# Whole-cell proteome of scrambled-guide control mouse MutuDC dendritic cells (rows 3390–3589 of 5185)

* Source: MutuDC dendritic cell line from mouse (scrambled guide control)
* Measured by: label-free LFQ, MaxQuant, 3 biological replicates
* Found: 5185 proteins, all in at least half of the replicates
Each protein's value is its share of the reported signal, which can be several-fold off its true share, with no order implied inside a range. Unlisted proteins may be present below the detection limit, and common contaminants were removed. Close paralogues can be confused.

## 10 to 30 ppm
gene	description
Abcb10	ATP-binding cassette sub-family B member 10, mitochondrial
Aga	N(4)-(beta-N-acetylglucosaminyl)-L-asparaginase
Apaf1	Apoptotic protease-activating factor 1
Arpp19	cAMP-regulated phosphoprotein 19
Bdh1	D-beta-hydroxybutyrate dehydrogenase, mitochondrial
Cbx8	Chromobox protein homolog 8
Ccdc25	Coiled-coil domain-containing protein 25
Cdk12	Cyclin-dependent kinase 12
Cdk5rap3	CDK5 regulatory subunit-associated protein 3
Cfap20	Cilia- and flagella-associated protein 20
Cgas	Cyclic GMP-AMP synthase
Chmp6	Charged multivesicular body protein 6
Cks2	Cyclin-dependent kinases regulatory subunit 2
Cnot11	CCR4-NOT transcription complex subunit 11
Coasy	Bifunctional coenzyme A synthase
Commd10	COMM domain-containing protein 10
Cpox	Oxygen-dependent coproporphyrinogen-III oxidase, mitochondrial
Cul4a	Cullin-4A
Ddx51	ATP-dependent RNA helicase DDX51
Dhrs4	Dehydrogenase/reductase SDR family member 4
Dnttip1	Deoxynucleotidyltransferase terminal-interacting protein 1
Emb	Embigin
Entpd5	Ectonucleoside triphosphate diphosphohydrolase 5
Eogt	EGF domain-specific O-linked N-acetylglucosamine transferase
Evi2b	Protein EVI2B
Fam83h	Protein FAM83H
Fbxo22	F-box only protein 22
Fignl1	Fidgetin-like protein 1
Gemin2	Gem-associated protein 2
Gins3	DNA replication complex GINS protein PSF3
Gsdmd	Gasdermin-D
Heatr6	HEAT repeat-containing protein 6
Htatsf1	17S U2 SnRNP complex component HTATSF1
Isg15	Ubiquitin-like protein ISG15
Kcmf1	E3 ubiquitin-protein ligase KCMF1
Leo1	RNA polymerase-associated protein LEO1
Lin9	Protein lin-9 homolog
Lmf2	Lipase maturation factor 2
Lyrm4	LYR motif-containing protein 4
Med11	Mediator of RNA polymerase II transcription subunit 11
Med27	Mediator of RNA polymerase II transcription subunit 27
Med8	Mediator of RNA polymerase II transcription subunit 8
Mrpl58	Large ribosomal subunit protein mL62
Msra	Mitochondrial peptide methionine sulfoxide reductase
Mtmr4	Phosphatidylinositol-3,5-bisphosphate 3-phosphatase MTMR4
Mtpap	Poly(A) RNA polymerase, mitochondrial
Naalad2	N-acetylated-alpha-linked acidic dipeptidase 2
Ndufb7	NADH dehydrogenase [ubiquinone] 1 beta subcomplex subunit 7
Nelfe	Negative elongation factor E
Nsrp1	Nuclear speckle splicing regulatory protein 1
Ormdl2	ORM1-like protein 2
Osbpl3	Oxysterol-binding protein-related protein 3
Pdhx	Pyruvate dehydrogenase protein X component, mitochondrial
Plxna1	Plexin-A1
Ppp2cb	Serine/threonine-protein phosphatase 2A catalytic subunit beta isoform
Psme4	Proteasome activator complex subunit 4
Pstpip1	Proline-serine-threonine phosphatase-interacting protein 1
Rab19	Ras-related protein Rab-19
Rassf2	Ras association domain-containing protein 2
Reep4	Receptor expression-enhancing protein 4
Rmc1	Regulator of MON1-CCZ1 complex
Rmnd5a	E3 ubiquitin-protein ligase RMND5A
Rpf1	Ribosome production factor 1
Rrp8	Ribosomal RNA-processing protein 8
Sap130	Histone deacetylase complex subunit SAP130
Senp3	Sentrin-specific protease 3
Sin3b	Paired amphipathic helix protein Sin3b
Smarcal1	SWI/SNF-related matrix-associated actin-dependent regulator of chromatin subfamily A-like protein 1
Smcr8	Guanine nucleotide exchange protein SMCR8
Smg1	Serine/threonine-protein kinase SMG1
Snx17	Sorting nexin-17
Stk3	Serine/threonine-protein kinase 3
Stn1	CST complex subunit STN1
Stx8	Syntaxin-8
Tm9sf1	Transmembrane 9 superfamily member 1
Trappc4	Trafficking protein particle complex subunit 4
Twsg1	Twisted gastrulation protein homolog 1
Zfp62	Zinc finger protein 62
Znf592	Zinc finger protein 592

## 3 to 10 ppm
gene	description
Alg2	Alpha-1,3/1,6-mannosyltransferase ALG2
Anks1a	Ankyrin repeat and SAM domain-containing protein 1A
Asph	Aspartyl/asparaginyl beta-hydroxylase
Atg16l1	Autophagy-related protein 16-1
Atg7	Ubiquitin-like modifier-activating enzyme ATG7
Bag4	BAG family molecular chaperone regulator 4
Camk2g	Calcium/calmodulin-dependent protein kinase type II subunit gamma
Cdc27	Cell division cycle protein 27 homolog
Chtf18	Chromosome transmission fidelity protein 18 homolog
Cic	Protein capicua homolog
Clk3	Dual specificity protein kinase CLK3
Cmtm6	CKLF-like MARVEL transmembrane domain-containing protein 6
Crk	Adapter molecule crk
Crtc2	CREB-regulated transcription coactivator 2
Cttnbp2nl	CTTNBP2 N-terminal-like protein
Dcaf13	DDB1- and CUL4-associated factor 13
Dcp2	m7GpppN-mRNA hydrolase
Dda1	DET1- and DDB1-associated protein 1
Ddx55	ATP-dependent RNA helicase DDX55
Dnajc5	DnaJ homolog subfamily C member 5
Eif1a	Eukaryotic translation initiation factor 1A
Eif2d	Eukaryotic translation initiation factor 2D
Emc4	ER membrane protein complex subunit 4
Fech	Ferrochelatase, mitochondrial
G6pc3	Glucose-6-phosphatase 3
Gosr2	Golgi SNAP receptor complex member 2
Gpatch8	G patch domain-containing protein 8
Gss	Glutathione synthetase
Gtf3c5	General transcription factor 3C polypeptide 5
H2-T23	H-2 class I histocompatibility antigen, D-37 alpha chain
Hivep2	Transcription factor HIVEP2
Hmgcr	3-hydroxy-3-methylglutaryl-coenzyme A reductase
Hps3	BLOC-2 complex member HPS3
Hspa13	Heat shock 70 kDa protein 13
Hspa1l	Heat shock 70 kDa protein 1-like
Ifrd1	Interferon-related developmental regulator 1
Ipo13	Importin-13
Jarid2	Protein Jumonji
Kdm3a	Lysine-specific demethylase 3A
Kmt2d	Histone-lysine N-methyltransferase 2D
Lage3	EKC/KEOPS complex subunit Lage3
Ldah	Lipid droplet-associated hydrolase
Lman2l	VIP36-like protein
Map3k4	Mitogen-activated protein kinase kinase kinase 4
Mcub	Calcium uniporter regulatory subunit MCUb, mitochondrial
Med15	Mediator of RNA polymerase II transcription subunit 15
Med16	Mediator of RNA polymerase II transcription subunit 16
Mef2d	Myocyte-specific enhancer factor 2D
Mettl1	tRNA (guanine-N(7)-)-methyltransferase
Mon2	Protein MON2 homolog
Mrpl33	Large ribosomal subunit protein bL33m
Mrpl44	Large ribosomal subunit protein mL44
Mrpl47	Large ribosomal subunit protein uL29m
Mrpl9	Large ribosomal subunit protein bL9m
Mrps17	Small ribosomal subunit protein uS17m
Mrps18b	Small ribosomal subunit protein mS40
Ndufb2	NADH dehydrogenase [ubiquinone] 1 beta subcomplex subunit 2, mitochondrial
Ndufb8	NADH dehydrogenase [ubiquinone] 1 beta subcomplex subunit 8, mitochondrial
Nek6	Serine/threonine-protein kinase Nek6
Nfatc1	Nuclear factor of activated T-cells, cytoplasmic 1
Nfkbib	NF-kappa-B inhibitor beta
Nop10	H/ACA ribonucleoprotein complex subunit 3
Nsmce2	E3 SUMO-protein ligase NSE2
Pcm1	Pericentriolar material 1 protein
Pcyox1l	Prenylcysteine oxidase 1-like
Pigx	GPI alpha-1,4-mannosyltransferase I, stabilizing subunit
Pik3c2a	Phosphatidylinositol 4-phosphate 3-kinase C2 domain-containing subunit alpha
Pip4p1	Type 1 phosphatidylinositol 4,5-bisphosphate 4-phosphatase
Polr1b	DNA-directed RNA polymerase I subunit RPA2
Polr2g	DNA-directed RNA polymerase II subunit RPB7
Polr3c	DNA-directed RNA polymerase III subunit RPC3
Ppip5k2	Inositol hexakisphosphate and diphosphoinositol-pentakisphosphate kinase 2
Ppp4r1	Serine/threonine-protein phosphatase 4 regulatory subunit 1
Prorsd1	Prolyl-tRNA synthetase associated domain-containing protein 1
Psmg2	Proteasome assembly chaperone 2
Ptdss1	Phosphatidylserine synthase 1
Ptp4a2	Protein tyrosine phosphatase type IVA 2
Pus7	Pseudouridylate synthase 7 homolog
Rab9a	Ras-related protein Rab-9A
Rbm19	Probable RNA-binding protein 19
Rbm33	RNA-binding protein 33
Reps1	RalBP1-associated Eps domain-containing protein 1
Riox2	Ribosomal oxygenase 2
Rnpc3	RNA-binding region-containing protein 3
Rpp30	Ribonuclease P protein subunit p30
Sema4c	Semaphorin-4C
Senp1	Sentrin-specific protease 1
Sirt1	NAD-dependent protein deacetylase sirtuin-1
Slc1a5	Neutral amino acid transporter B(0)
Slc7a6os	Probable RNA polymerase II nuclear localization protein SLC7A6OS
Slirp	SRA stem-loop-interacting RNA-binding protein, mitochondrial
Smg7	Nonsense-mediated mRNA decay factor SMG7
Snip1	Smad nuclear-interacting protein 1
Spc24	Kinetochore protein Spc24
Srek1	Splicing regulatory glutamine/lysine-rich protein 1
Stard5	StAR-related lipid transfer protein 5
Stau1	Double-stranded RNA-binding protein Staufen homolog 1
Stim1	Stromal interaction molecule 1
Strip1	Striatin-interacting protein 1
Supv3l1	ATP-dependent RNA helicase SUPV3L1, mitochondrial
Syne3	Nesprin-3
Tbcc	Tubulin-specific chaperone C
Tdp1	Tyrosyl-DNA phosphodiesterase 1
Tmem33	Transmembrane protein 33
Tmx2	Thioredoxin-related transmembrane protein 2
Trappc6b	Trafficking protein particle complex subunit 6B
Ttyh3	Protein tweety homolog 3
Tut7	Terminal uridylyltransferase 7
Ubl5	Ubiquitin-like protein 5
Urb1	Nucleolar pre-ribosomal-associated protein 1
Usp3	Ubiquitin carboxyl-terminal hydrolase 3
Utp25	U3 small nucleolar RNA-associated protein 25 homolog
Vat1	Synaptic vesicle membrane protein VAT-1 homolog
Vcpkmt	Protein N-lysine methyltransferase METTL21D
Vhl	von Hippel-Lindau disease tumor suppressor
Vps37b	Vacuolar protein sorting-associated protein 37B
Vps45	Vacuolar protein sorting-associated protein 45
Wbp4	WW domain-binding protein 4
Wdr11	WD repeat-containing protein 11
Wdr44	WD repeat-containing protein 44
Wipi2	WD repeat domain phosphoinositide-interacting protein 2